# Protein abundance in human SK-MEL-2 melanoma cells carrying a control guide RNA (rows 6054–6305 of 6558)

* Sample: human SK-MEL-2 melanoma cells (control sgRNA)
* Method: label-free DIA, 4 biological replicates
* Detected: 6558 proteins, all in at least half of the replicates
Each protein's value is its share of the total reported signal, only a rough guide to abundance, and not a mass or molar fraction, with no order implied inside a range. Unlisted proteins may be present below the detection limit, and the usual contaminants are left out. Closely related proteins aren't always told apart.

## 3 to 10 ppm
gene_name,protein_id,protein_name
ACD,Q96AP0,Adrenocortical dysplasia protein homolog
ANKRD18B/ANKRD18A/ANKRD20A12P,A2A2Z9,Ankyrin repeat domain-containing protein 18B
AP4B1,Q9Y6B7,AP-4 complex subunit beta-1
ARHGAP26,Q9UNA1,Rho GTPase-activating protein 26
ARHGAP29,Q52LW3,Rho GTPase-activating protein 29
ARHGAP32,A7KAX9,Rho GTPase-activating protein 32
ARHGAP39,Q9C0H5,Rho GTPase-activating protein 39
ARHGAP45,Q92619,Rho GTPase-activating protein 45
ATF2,P15336,Cyclic AMP-dependent transcription factor ATF-2
ATG14,Q6ZNE5,Beclin 1-associated autophagy-related key regulator
ATP5MF,P56134,"ATP synthase F(0) complex subunit f, mitochondrial"
ATP7A,Q04656,Copper-transporting ATPase 1
B3GNT2,Q9NY97,"N-acetyllactosaminide beta-1,3-N-acetylglucosaminyltransferase 2"
BLOC1S2,Q6QNY1,Biogenesis of lysosome-related organelles complex 1 subunit 2
BLTP2,Q14667,Bridge-like lipid transfer protein family member 2
BRCA1,P38398,Breast cancer type 1 susceptibility protein
BRMS1L,Q5PSV4,Breast cancer metastasis-suppressor 1-like protein
BTBD2,Q9BX70,BTB/POZ domain-containing protein 2
C16orf87,Q6PH81,UPF0547 protein C16orf87
CASC3,O15234,Protein CASC3
CASP9,P55211,Caspase-9
CDC7,O00311,Cell division cycle 7-related protein kinase
CDCA3,Q99618,Cell division cycle-associated protein 3
CDKN1B,P46527,Cyclin-dependent kinase inhibitor 1B
CENATAC,Q86UT8,Centrosomal AT-AC splicing factor
CENPA,P49450,Histone H3-like centromeric protein A
CHRAC1,Q9NRG0,Chromatin accessibility complex protein 1
CKAP2L,Q8IYA6,Cytoskeleton-associated protein 2-like
CLDND1,Q9NY35,Claudin domain-containing protein 1
CLEC2B,Q92478,C-type lectin domain family 2 member B
CLIP4,Q8N3C7,CAP-Gly domain-containing linker protein 4
CORO1A,P31146,Coronin-1A
CRELD2,Q6UXH1,Protein disulfide isomerase CRELD2
CRIM1,Q9NZV1,Cysteine-rich motor neuron 1 protein
DCAF16,Q9NXF7,DDB1- and CUL4-associated factor 16
DCP2,Q8IU60,m7GpppN-mRNA hydrolase
DENND2B,P78524,DENN domain-containing protein 2B
DNAAF2,Q9NVR5,Protein kintoun
DNMT3A,Q9Y6K1,DNA (cytosine-5)-methyltransferase 3A
ESCO2,Q56NI9,N-acetyltransferase ESCO2
FCHSD1,Q86WN1,F-BAR and double SH3 domains protein 1
FGF1,P05230,Fibroblast growth factor 1
FLCN,Q8NFG4,Folliculin
FOXO3,O43524,Forkhead box protein O3
FSTL1,Q12841,Follistatin-related protein 1
FUT8,Q9BYC5,"Alpha-(1,6)-fucosyltransferase"
GAS2L3,Q86XJ1,GAS2-like protein 3
GCAT,O75600,"2-amino-3-ketobutyrate coenzyme A ligase, mitochondrial"
GEMIN8,Q9NWZ8,Gem-associated protein 8
GIMAP2,Q9UG22,GTPase IMAP family member 2
H2BC3,P33778,Histone H2B type 1-B
HDAC6,Q9UBN7,Protein deacetylase HDAC6
HLA-E,P13747,"HLA class I histocompatibility antigen, alpha chain E"
HSPBAP1,Q96EW2,HSPB1-associated protein 1
IFIH1,Q9BYX4,Interferon-induced helicase C domain-containing protein 1
IL6ST,P40189,Interleukin-6 receptor subunit beta
INIP,Q9NRY2,SOSS complex subunit C
ITGB1BP1,O14713,Integrin beta-1-binding protein 1
KAT2B,Q92831,Histone acetyltransferase KAT2B
KCTD5,Q9NXV2,BTB/POZ domain-containing protein KCTD5
KDELR3,O43731,ER lumen protein-retaining receptor 3
KIAA1671,Q9BY89,Uncharacterized protein KIAA1671
KLHL36,Q8N4N3,Kelch-like protein 36
KLHL9,Q9P2J3,Kelch-like protein 9
KMT2D,O14686,Histone-lysine N-methyltransferase 2D
LMBR1,Q8WVP7,Limb region 1 protein homolog
LMBRD1,Q9NUN5,Lysosomal cobalamin transport escort protein LMBD1
LZTR1,Q8N653,Leucine-zipper-like transcriptional regulator 1
LZTS2,Q9BRK4,Leucine zipper putative tumor suppressor 2
MBOAT2,Q6ZWT7,Membrane-bound glycerophospholipid O-acyltransferase 2
MCM10,Q7L590,Protein MCM10 homolog
MDFIC,Q9P1T7,MyoD family inhibitor domain-containing protein
MED13,Q9UHV7,Mediator of RNA polymerase II transcription subunit 13
MEX3C,Q5U5Q3,RNA-binding E3 ubiquitin-protein ligase MEX3C
MLLT10,P55197,Protein AF-10
MLXIP,Q9HAP2,MLX-interacting protein
MRTFB,Q9ULH7,Myocardin-related transcription factor B
MT-ATP6,P00846,ATP synthase F(0) complex subunit a
MTFMT,Q96DP5,"Methionyl-tRNA formyltransferase, mitochondrial"
MTM1,Q13496,Myotubularin
MYO10,Q9HD67,Unconventional myosin-X
NAV2,Q8IVL1,Neuron navigator 2
NCKAP5L,Q9HCH0,Nck-associated protein 5-like
NECTIN3,Q9NQS3,Nectin-3
NFX1,Q12986,Transcriptional repressor NF-X1
NHLRC3,Q5JS37,NHL repeat-containing protein 3
NKAPD1,Q6ZUT1,Uncharacterized protein NKAPD1
OXR1,Q8N573,Oxidation resistance protein 1
PAAT,Q9H8K7,ATPase PAAT
PACS2,Q86VP3,Phosphofurin acidic cluster sorting protein 2
PARP2,Q9UGN5,Poly [ADP-ribose] polymerase 2
PASK,Q96RG2,PAS domain-containing serine/threonine-protein kinase
PDE4D,Q08499,"3',5'-cyclic-AMP phosphodiesterase 4D"
PDK3,Q15120,"[Pyruvate dehydrogenase (acetyl-transferring)] kinase isozyme 3, mitochondrial"
PHF20L1,A8MW92,PHD finger protein 20-like protein 1
PIGB,Q92521,"GPI alpha-1,2-mannosyltransferase 3"
PLAUR,Q03405,Urokinase plasminogen activator surface receptor
PLCB4,Q15147,"1-phosphatidylinositol 4,5-bisphosphate phosphodiesterase beta-4"
PLXNB2,O15031,Plexin-B2
POM121,Q96HA1,Nuclear envelope pore membrane protein POM 121
POMGNT2,Q8NAT1,"Protein O-linked-mannose beta-1,4-N-acetylglucosaminyltransferase 2"
PRELID3B,Q9Y3B1,PRELI domain containing protein 3B
PRKAB2,O43741,5'-AMP-activated protein kinase subunit beta-2
PRXL2B,Q8TBF2,Prostamide/prostaglandin F synthase
PTEN,P60484,"Phosphatidylinositol 3,4,5-trisphosphate 3-phosphatase and dual-specificity protein phosphatase PTEN"
PTPDC1,A2A3K4,Protein tyrosine phosphatase domain-containing protein 1
PTPN13,Q12923,Tyrosine-protein phosphatase non-receptor type 13
RAB5IF,Q9BUV8,GEL complex subunit OPTI
RASSF7,Q02833,Ras association domain-containing protein 7
RMDN2,Q96LZ7,Regulator of microtubule dynamics protein 2
RMI1,Q9H9A7,RecQ-mediated genome instability protein 1
RNASEL,Q05823,2-5A-dependent ribonuclease
RNF167,Q9H6Y7,E3 ubiquitin-protein ligase RNF167
RPAP2,Q8IXW5,Putative RNA polymerase II subunit B1 CTD phosphatase RPAP2
RTTN,Q86VV8,Rotatin
SAMD4B,Q5PRF9,Protein Smaug homolog 2
SELENOH,Q8IZQ5,Selenoprotein H
SELENOS,Q9BQE4,Selenoprotein S
SENP6,Q9GZR1,Sentrin-specific protease 6
SH3BP5L,Q7L8J4,SH3 domain-binding protein 5-like
SKA3,Q8IX90,Spindle and kinetochore-associated protein 3
SLC1A3,P43003,Excitatory amino acid transporter 1
SNAPC2,Q13487,snRNA-activating protein complex subunit 2
SNAPC3,Q92966,snRNA-activating protein complex subunit 3
SNAPC4,Q5SXM2,snRNA-activating protein complex subunit 4
SP140L,Q9H930,Nuclear body protein SP140-like protein
SPINDOC,Q9BUA3,Spindlin interactor and repressor of chromatin-binding protein
SRPX,P78539,Sushi repeat-containing protein SRPX
TAF9B,Q9HBM6,Transcription initiation factor TFIID subunit 9B
TAMALIN,Q7Z6J2,Protein TAMALIN
TBC1D16,Q8TBP0,TBC1 domain family member 16
TBC1D2B,Q9UPU7,TBC1 domain family member 2B
TENT2,Q6PIY7,Poly(A) RNA polymerase GLD2
TEPSIN,Q96N21,AP-4 complex accessory subunit Tepsin
TFAP4,Q01664,Transcription factor AP-4
TFDP1,Q14186,Transcription factor Dp-1
TNFRSF10B,O14763,Tumor necrosis factor receptor superfamily member 10B
TPGS1,Q6ZTW0,Tubulin polyglutamylase complex subunit 1
TRANK1,O15050,TPR and ankyrin repeat-containing protein 1
TRAPPC14,Q8WVR3,Trafficking protein particle complex subunit 14
TUBGCP5,Q96RT8,Gamma-tubulin complex component 5
TUBGCP6,Q96RT7,Gamma-tubulin complex component 6
UBN1,Q9NPG3,Ubinuclein-1
UNK,Q9C0B0,RING finger protein unkempt homolog
UVSSA,Q2YD98,UV-stimulated scaffold protein A
VLDLR,P98155,Very low-density lipoprotein receptor
WSB1,Q9Y6I7,WD repeat and SOCS box-containing protein 1
YAF2/RYBP,Q8IY57,YY1-associated factor 2
YEATS2,Q9ULM3,YEATS domain-containing protein 2
ZBTB1,Q9Y2K1,Zinc finger and BTB domain-containing protein 1
ZFHX3,Q15911,Zinc finger homeobox protein 3
ZHX2,Q9Y6X8,Zinc fingers and homeoboxes protein 2
ZNF446,Q9NWS9,Zinc finger protein 446
ZNF768,Q9H5H4,Zinc finger protein 768
ZNF827,Q17R98,Zinc finger protein 827
ZNF830,Q96NB3,Zinc finger protein 830

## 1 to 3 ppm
gene,accession,description
ABCD4,O14678,Lysosomal cobalamin transporter ABCD4
ABLIM1,O14639,Actin-binding LIM protein 1
AEBP2,Q6ZN18,Zinc finger protein AEBP2
ANKIB1,Q9P2G1,Ankyrin repeat and IBR domain-containing protein 1
ANKRD16,Q6P6B7,Ankyrin repeat domain-containing protein 16
ARHGAP10,A1A4S6,Rho GTPase-activating protein 10
ASXL2,Q76L83,Putative Polycomb group protein ASXL2
ATAD5,Q96QE3,ATPase family AAA domain-containing protein 5
ATN1,P54259,Atrophin-1
B3GLCT,Q6Y288,"Beta-1,3-glucosyltransferase"
BHLHE41,Q9C0J9,Class E basic helix-loop-helix protein 41
CA13,Q8N1Q1,Carbonic anhydrase 13
CCM2,Q9BSQ5,Cerebral cavernous malformations 2 protein
CDR2,Q01850,Cerebellar degeneration-related protein 2
CENPU,Q71F23,Centromere protein U
CEP20,Q96NB1,Centrosomal protein 20
CHD3,Q12873,Chromodomain-helicase-DNA-binding protein 3
CIR1,Q86X95,Corepressor interacting with RBPJ 1
CLEC16A,Q2KHT3,Protein CLEC16A
CLMN,Q96JQ2,Calmin
CNNM2,Q9H8M5,Metal transporter CNNM2
COP1,Q8NHY2,E3 ubiquitin-protein ligase COP1
CTDSPL/CTDSP1,O15194,CTD small phosphatase-like protein
DCAF10,Q5QP82,DDB1- and CUL4-associated factor 10
DCAF15,Q66K64,DDB1- and CUL4-associated factor 15
DDX43,Q9NXZ2,Probable ATP-dependent RNA helicase DDX43
DHRS13,Q6UX07,Dehydrogenase/reductase SDR family member 13
DIPK2A,Q8NDZ4,Divergent protein kinase domain 2A
EDEM2,Q9BV94,ER degradation-enhancing alpha-mannosidase-like protein 2
ENTR1,Q96C92,Endosome-associated-trafficking regulator 1
F2R,P25116,Proteinase-activated receptor 1
FADS3,Q9Y5Q0,Fatty acid desaturase 3
FAM216A,Q8WUB2,Protein FAM216A
GBA2,Q9HCG7,Non-lysosomal glucosylceramidase
GGNBP2,Q9H3C7,Gametogenetin-binding protein 2
GMEB1,Q9Y692,Glucocorticoid modulatory element-binding protein 1
GPANK1,O95872,G patch domain and ankyrin repeat-containing protein 1
GRAMD4,Q6IC98,GRAM domain-containing protein 4
GREB1,Q4ZG55,Protein GREB1
GRK2,P25098,Beta-adrenergic receptor kinase 1
INO80B,Q9C086,INO80 complex subunit B
KIF18B,Q86Y91,Kinesin-like protein KIF18B
KLHL42,Q9P2K6,Kelch-like protein 42
LDHD,Q86WU2,"Probable D-lactate dehydrogenase, mitochondrial"
LMF1,Q96S06,Lipase maturation factor 1
MAP7D2,Q96T17,MAP7 domain-containing protein 2
MARCHF10,Q8NA82,Probable E3 ubiquitin-protein ligase MARCHF10
MTNAP1,Q9BSJ5,Mitochondrial nucleoid-associated protein 1
NDFIP2,Q9NV92,NEDD4 family-interacting protein 2
NFATC3,Q12968,"Nuclear factor of activated T-cells, cytoplasmic 3"
NFIA,Q12857,Nuclear factor 1 A-type
NMT2,O60551,Glycylpeptide N-tetradecanoyltransferase 2
NSRP1,Q9H0G5,Nuclear speckle splicing regulatory protein 1
NUMBL,Q9Y6R0,Numb-like protein
PHF12,Q96QT6,PHD finger protein 12
PIBF1,Q8WXW3,Progesterone-induced-blocking factor 1
PLCG2,P16885,"1-phosphatidylinositol 4,5-bisphosphate phosphodiesterase gamma-2"
POLL,Q9UGP5,DNA polymerase lambda
POM121C,A8CG34,Nuclear envelope pore membrane protein POM 121C
POMT2,Q9UKY4,Protein O-mannosyl-transferase 2
PRMT9,Q6P2P2,Protein arginine N-methyltransferase 9
REXO1,Q8N1G1,RNA exonuclease 1 homolog
RGPD5,Q99666,RANBP2-like and GRIP domain-containing protein 5/6
RNPC3,Q96LT9,RNA-binding region-containing protein 3
RPS6KB2,Q9UBS0,Ribosomal protein S6 kinase beta-2
SAPCD2,Q86UD0,Suppressor APC domain-containing protein 2
SECISBP2L,Q93073,Selenocysteine insertion sequence-binding protein 2-like
SEPHS2,Q99611,"Selenide, water dikinase 2"
SLC35A1,P78382,CMP-sialic acid transporter
SLCO4A1,Q96BD0,Solute carrier organic anion transporter family member 4A1
SNAP25,P60880,Synaptosomal-associated protein 25
SPOP,O43791,Speckle-type POZ protein
SPRED1,Q7Z699,"Sprouty-related, EVH1 domain-containing protein 1"
STX2,P32856,Syntaxin-2
SV2A,Q7L0J3,Synaptic vesicle glycoprotein 2A
SYCP2,Q9BX26,Synaptonemal complex protein 2
THAP12,O43422,52 kDa repressor of the inhibitor of the protein kinase
THAP4,Q8WY91,Peroxynitrite isomerase THAP4
TIAM2,Q8IVF5,Rho guanine nucleotide exchange factor TIAM2
TMEM175,Q9BSA9,Endosomal/lysosomal proton channel TMEM175
TOP3B,O95985,DNA topoisomerase 3-beta-1
TRAF3,Q13114,TNF receptor-associated factor 3
TTL,Q8NG68,Tubulin--tyrosine ligase
TTYH3,Q9C0H2,Protein tweety homolog 3
TVP23B,Q9NYZ1,Golgi apparatus membrane protein TVP23 homolog B
USP20,Q9Y2K6,Ubiquitin carboxyl-terminal hydrolase 20
VEZT,Q9HBM0,Vezatin
WDFY3,Q8IZQ1,WD repeat and FYVE domain-containing protein 3
YIPF2,Q9BWQ6,Protein YIPF2
ZBTB20,Q9HC78,Zinc finger and BTB domain-containing protein 20
ZBTB9,Q96C00,Zinc finger and BTB domain-containing protein 9
ZFP64,Q9NTW7,Zinc finger protein 64
ZHX1,Q9UKY1,Zinc fingers and homeoboxes protein 1
ZHX3,Q9H4I2,Zinc fingers and homeoboxes protein 3
ZNF451,Q9Y4E5,E3 SUMO-protein ligase ZNF451
ZNF740,Q8NDX6,Zinc finger protein 740